Nucleoporin NDC1 (Ndc1), Rattus norvegicus [Q6AXN4]

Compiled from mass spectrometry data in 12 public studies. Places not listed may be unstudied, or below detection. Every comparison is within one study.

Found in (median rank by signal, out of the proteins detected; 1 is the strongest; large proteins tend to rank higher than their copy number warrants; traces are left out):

• heart primordium [#2100 of 7200 (1 study)]
• primitive heart tube [#2100 of 7100 (1 study)]
• INS-1E cells [#2700 of 10000 (1 study)]
• cultured neuronal cells [#2400 of 6300 (1 study)]
• INS-1 cells [#2200 of 5000 (1 study)]
• astrocytes [#1900 of 3700 (1 study)]
• Sertoli cells [#2300 of 4400 (1 study)]
• INS-1 832/13 cells [#2000 of 3200 (1 study)]
• R28 cells [#2400 of 4200 (1 study)]
• spermatocytes [#2800 of 4300 (1 study)]
• glomerulus [#3500 of 6200 (1 study)]
• spermatids [#2900 of 4200 (1 study)]
• heart [#4000 of 6700 (1 study)]
• NR8383 cells [#4000 of 6000 (1 study)]
• kidney tubules [#4100 of 5900 (1 study)]

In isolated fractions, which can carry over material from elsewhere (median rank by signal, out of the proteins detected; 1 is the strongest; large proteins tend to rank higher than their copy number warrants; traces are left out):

• INS-1E cells, nucleus [#600 of 9300 (1 study)]
• L6 myoblasts, membranes [#1200 of 6200 (1 study)]
• INS-1E cells, membranes [#1900 of 9300 (1 study)]

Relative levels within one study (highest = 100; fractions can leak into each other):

• fractions of INS-1E cells: nucleus 100, membranes 13, whole 9

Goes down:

• 1 day of differentiation vs undifferentiated myoblasts [membrane-enriched fraction of rat L6 myoblast cell line differentiated into myotubes]: 1.3× (n=3)
• 3 days of differentiation vs undifferentiated myoblasts [membrane-enriched fraction of rat L6 myoblast cell line differentiated into myotubes]: 1.9× (n=3)
• 7-day myotubes vs undifferentiated myoblasts [membrane-enriched fraction of rat L6 myoblast cell line differentiated into myotubes]: 2.1× (n=3)

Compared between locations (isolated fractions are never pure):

• nucleus vs total lysate [Rattus norvegicus INS-1E cells]: 10× higher (n=3)